== Uncharacterized protein (MRPL3), Gallus gallus [A0A1D5P7B5] ==

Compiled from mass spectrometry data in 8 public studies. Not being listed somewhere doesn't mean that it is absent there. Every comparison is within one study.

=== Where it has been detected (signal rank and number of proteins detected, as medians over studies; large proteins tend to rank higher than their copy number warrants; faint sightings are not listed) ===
* chondrogenic micromass culture: no. 1600 of 5900 (1 study)
* DT40 cells: no. 2400 of 5100 (2 studies, 1900 to 2900)
* bursa of Fabricius (Gallus gallus with Reticuloendotheliosis virus): no. 2600 of 5600 (1 study)
* midbrain: no. 3000 of 5800 (1 study)
* liver: no. 3200 of 5300 (1 study)
* brain: no. 3900 of 6300 (1 study)

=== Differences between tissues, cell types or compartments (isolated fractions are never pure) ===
* Gallus gallus embryo cells; migrasomes (trypsin) vs cell body: 2.1× higher (n=2)